Title: Human bone marrow stromal cell proteins captured by biotinylated sulfated hyaluronan 6psHA versus biotin-only beads

This affinity pull-down used lysates of human bone marrow stromal cells and NeutrAvidin beads carrying biotinylated 6psHA, one of several chemically sulfated hyaluronan derivatives. Beads with biotin alone define the background. Sulfated glycosaminoglycans are polyanions that can bind many positively charged protein surfaces, and cells internalize them, so intracellular partners are of particular interest.

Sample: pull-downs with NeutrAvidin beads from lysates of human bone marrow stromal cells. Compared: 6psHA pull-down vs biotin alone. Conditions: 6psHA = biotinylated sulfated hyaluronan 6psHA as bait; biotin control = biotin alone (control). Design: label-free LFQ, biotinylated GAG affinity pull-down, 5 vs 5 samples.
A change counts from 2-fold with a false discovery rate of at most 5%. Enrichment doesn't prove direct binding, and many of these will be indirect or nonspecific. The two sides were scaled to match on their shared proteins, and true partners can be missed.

Of 1432 proteins tested, 126 were enriched.

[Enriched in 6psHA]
DECR1 (2,4-dienoyl-CoA reductase [(3E)-enoyl-CoA-producing], mitochondrial): 24-fold, 5/5 agree; ERP29 (Endoplasmic reticulum resident protein 29): 18-fold, 3/3 agree; ARL6IP5 (PRA1 family protein 3): 17-fold, 4/4 agree; MAPRE1 (Microtubule-associated protein RP/EB family member 1): 17-fold, 4/4 agree; EIF4H (Eukaryotic translation initiation factor 4H): 12-fold, 2/2 agree; STIP1 (Stress-induced-phosphoprotein 1): 12-fold, 4/4 agree; VTA1 (Vacuolar protein sorting-associated protein VTA1 homolog): 8.7-fold, 4/4 agree; IMPDH2 (Inosine-5'-monophosphate dehydrogenase 2): 6.9-fold, 5/5 agree; PTBP1 (Polypyrimidine tract-binding protein 1): 5.3-fold, 5/5 agree; UBAP2L (Ubiquitin-associated protein 2-like): 5.1-fold, 5/5 agree; HMGB1/HMGB1P1 (High mobility group protein B1): 4.9-fold, 5/5 agree.
NCL (Nucleolin): 4.8-fold, 4/4 agree; CHMP5 (Charged multivesicular body protein 5): 4.8-fold, 3/3 agree; GMPR2 (GMP reductase 2): 4.7-fold, 3/3 agree; CHMP2A (Charged multivesicular body protein 2a): 4.7-fold, 4/4 agree; RALA (Ras-related protein Ral-A): 4.6-fold, 5/5 agree; GLUD1/GLUD2 (Glutamate dehydrogenase 1, mitochondrial): 4.3-fold, 5/5 agree; DNAJC3 (DnaJ homolog subfamily C member 3): 4-fold, 5/5 agree; PTK7 (Inactive tyrosine-protein kinase 7): 3.9-fold, 5/5 agree; S100A13 (Protein S100-A13): 3.5-fold, 5/5 agree; CACYBP (Calcyclin-binding protein): 3.5-fold, 4/4 agree; VAPA (Vesicle-associated membrane protein-associated protein A): 3.4-fold, 5/5 agree.
PCYT1A (Choline-phosphate cytidylyltransferase A): 3.3-fold, 4/4 agree; ELOB (Elongin-B): 3.2-fold, 4/4 agree; PACSIN2 (Protein kinase C and casein kinase substrate in neurons protein 2): 3.1-fold, 4/4 agree; COPS2 (COP9 signalosome complex subunit 2): 3-fold, 4/4 agree; CHMP4B (Charged multivesicular body protein 4b): 2.9-fold, 2/2 agree; ARL6IP1 (ADP-ribosylation factor-like protein 6-interacting protein 1): 2.9-fold, 2/2 agree; S100A16 (Protein S100-A16): 2.7-fold, 3/3 agree; HNRNPD (Heterogeneous nuclear ribonucleoprotein D0): 2.7-fold, 5/5 agree; GSR (Glutathione reductase, mitochondrial): 2.6-fold, 5/5 agree; NDUFA8 (NADH dehydrogenase [ubiquinone] 1 alpha subcomplex subunit 8): 2.5-fold, 3/3 agree; ANXA6 (Annexin A6): 2.5-fold, 5/5 agree.
RTN4 (Reticulon-4): 2.5-fold, 5/5 agree; SYNCRIP (Heterogeneous nuclear ribonucleoprotein Q): 2.4-fold, 5/5 agree; AHNAK (Neuroblast differentiation-associated protein AHNAK): 2.4-fold, 5/5 agree; TXNRD1 (Thioredoxin reductase 1, cytoplasmic): 2.4-fold, 5/5 agree; DAB2 (Disabled homolog 2): 2.4-fold, 5/5 agree; SH3GL1 (Endophilin-A2): 2.3-fold, 5/5 agree; SH3KBP1 (SH3 domain-containing kinase-binding protein 1): 2.3-fold, 4/4 agree; GALNT1 (Polypeptide N-acetylgalactosaminyltransferase 1): 2.3-fold, 5/5 agree; EIF5 (Eukaryotic translation initiation factor 5): 2.3-fold, 5/5 agree; ALDH1L1 (Cytosolic 10-formyltetrahydrofolate dehydrogenase): 2.2-fold, 3/3 agree; DLAT (Dihydrolipoyllysine-residue acetyltransferase component of pyruvate dehydrogenase complex, mitochondrial): 2.2-fold, 3/3 agree.
PRKDC (DNA-dependent protein kinase catalytic subunit): 2.2-fold, 4/4 agree; PLPP3 (Phospholipid phosphatase 3): 2.2-fold, 4/4 agree; EEF2 (Elongation factor 2): 2.1-fold, 5/5 agree; EPN1 (Epsin-1): 2.1-fold, 2/2 agree; ATP1B3 (Sodium/potassium-transporting ATPase subunit beta-3): 2.1-fold, 5/5 agree; CYCS (Cytochrome c): 2-fold, 5/5 agree; COL1A2 (Collagen alpha-2(I) chain): 2-fold, 5/5 agree; MAP2K2 (Dual specificity mitogen-activated protein kinase kinase 2): 2-fold, 4/4 agree; FUS (RNA-binding protein FUS): 2-fold, 2/2 agree.

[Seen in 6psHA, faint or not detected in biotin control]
TP53I3 (Quinone oxidoreductase PIG3): 5/5 replicates; BCAP31 (B-cell receptor-associated protein 31): 5/5 replicates; CCDC6 (Coiled-coil domain-containing protein 6): 5/5 replicates; LGMN (Legumain): 4/5 replicates; ATP5IF1 (ATPase inhibitor, mitochondrial): 5/5 replicates; MESD (LRP chaperone MESD): 5/5 replicates; YTHDF3/YTHDF2 (YTH domain-containing family protein 3): 5/5 replicates; ZNF318 (Zinc finger protein 318): 4/5 replicates; TPM1 (Tropomyosin 1): 4/5 replicates; TMEM109 (Voltage-gated monoatomic cation channel TMEM109): 5/5 replicates; ERC1 (ELKS/Rab6-interacting/CAST family member 1): 5/5 replicates; CGN (Cingulin): 4/5 replicates; VAPB (Vesicle-associated membrane protein-associated protein B/C): 5/5 replicates; PITPNA (Phosphatidylinositol transfer protein alpha isoform): 5/5 replicates; MAGT1 (Dolichyl-diphosphooligosaccharide--protein glycosyltransferase subunit MAGT1): 4/5 replicates; CERS2 (Ceramide synthase 2): 5/5 replicates; CRIP1 (Cysteine-rich protein 1): 4/5 replicates; NOTCH3 (Neurogenic locus notch homolog protein 3): 5/5 replicates; RPL34 (Large ribosomal subunit protein eL34): 4/5 replicates; DNAJC7 (DnaJ homolog subfamily C member 7): 5/5 replicates; SEPTIN8 (Septin-8): 4/5 replicates; GOLGB1 (Golgin subfamily B member 1): 5/5 replicates; CISD2 (CDGSH iron-sulfur domain-containing protein 2): 5/5 replicates; HNRNPA3 (Heterogeneous nuclear ribonucleoprotein A3): 4/5 replicates; PPP5C (Serine/threonine-protein phosphatase 5): 5/5 replicates; GABARAP/GABARAPL1/GABARAPL2 (Gamma-aminobutyric acid receptor-associated protein): 5/5 replicates.
HINT1 (Adenosine 5'-monophosphoramidase HINT1): 4/5 replicates; CHMP1A (Charged multivesicular body protein 1a): 4/5 replicates; ATP5MC1/ATP5MC2/ATP5MC3 (ATP synthase F(0) complex subunit C1, mitochondrial): 5/5 replicates; TPM2 (Beta tropomyosin isoform): 4/5 replicates; HMOX1 (Heme oxygenase 1): 4/5 replicates; STX12 (Syntaxin-12): 4/5 replicates; DLG1 (Disks large homolog 1): 5/5 replicates; ATP5ME (ATP synthase F(0) complex subunit e, mitochondrial): 4/5 replicates; FAS (Tumor necrosis factor receptor superfamily member 6): 4/5 replicates; GNPNAT1 (Glucosamine 6-phosphate N-acetyltransferase): 5/5 replicates; NUDT4B/NUDT4 (Diphosphoinositol polyphosphate phosphohydrolase NUDT4B): 4/5 replicates; FAM98A (Protein FAM98A): 4/5 replicates; VTI1B (Vesicle transport through interaction with t-SNAREs homolog 1B): 5/5 replicates; TXNDC17 (Thioredoxin domain-containing protein 17): 5/5 replicates; LRRFIP2 (Leucine-rich repeat flightless-interacting protein 2): 4/5 replicates; RPS29 (Small ribosomal subunit protein uS14): 5/5 replicates; STX7 (Syntaxin-7): 5/5 replicates; NIPSNAP3A (Protein NipSnap homolog 3A): 4/5 replicates; SNTB1 (Beta-1-syntrophin): 5/5 replicates; CHORDC1 (Cysteine and histidine-rich domain-containing protein 1): 4/5 replicates; RALB (Ras-related protein Ral-B): 5/5 replicates; EWSR1 (RNA-binding protein EWS): 5/5 replicates; SSBP1 (Single-stranded DNA-binding protein, mitochondrial): 4/5 replicates; DYNC1LI1 (Cytoplasmic dynein 1 light intermediate chain 1): 4/5 replicates; GOLIM4 (Golgi integral membrane protein 4): 5/5 replicates; PIEZO1 (Piezo-type mechanosensitive ion channel component 1): 4/5 replicates.
LZTFL1 (Leucine zipper transcription factor-like protein 1): 4/5 replicates; ATP5MK (ATP synthase F(0) complex subunit k, mitochondrial): 5/5 replicates; FAM162A (Protein FAM162A): 5/5 replicates; ATP1B1 (Sodium/potassium-transporting ATPase subunit beta-1): 4/5 replicates; AASDHPPT (L-aminoadipate-semialdehyde dehydrogenase-phosphopantetheinyl transferase): 4/5 replicates; EXOC4 (Exocyst complex component 4): 5/5 replicates; ATXN2L (Ataxin-2-like protein): 4/5 replicates; BIN1 (Myc box-dependent-interacting protein 1): 4/5 replicates; FECH (Ferrochelatase, mitochondrial): 5/5 replicates; HDGFL2 (Hepatoma-derived growth factor-related protein 2): 4/5 replicates; TIMP1 (Metalloproteinase inhibitor 1): 4/5 replicates; SDF2 (Stromal cell-derived factor 2): 5/5 replicates; WASL (Actin nucleation-promoting factor WASL): 5/5 replicates; AFG3L2 (Mitochondrial inner membrane m-AAA protease component AFG3L2): 4/5 replicates; PGRMC2 (Membrane-associated progesterone receptor component 2): 5/5 replicates; PALM2AKAP2 (PALM2-AKAP2 fusion protein): 5/5 replicates; VASN (Vasorin): 5/5 replicates; CNRIP1 (CB1 cannabinoid receptor-interacting protein 1): 5/5 replicates; P3H3 (Prolyl 3-hydroxylase 3): 5/5 replicates; SRP9 (Signal recognition particle 9 kDa protein): 4/5 replicates; DNAJB1 (DnaJ homolog subfamily B member 1): 5/5 replicates.

Several components of the ESCRT-III membrane-remodelling machinery (CHMP2A, CHMP4B, CHMP5) and its cofactor VTA1 are enriched together. ER-resident proteins such as ERP29 and DNAJC3 and nucleic-acid-binding proteins such as nucleolin, PTBP1 and HMGB1 are also enriched. Enrichment in a lysate pull-down can reflect indirect binding through complexes.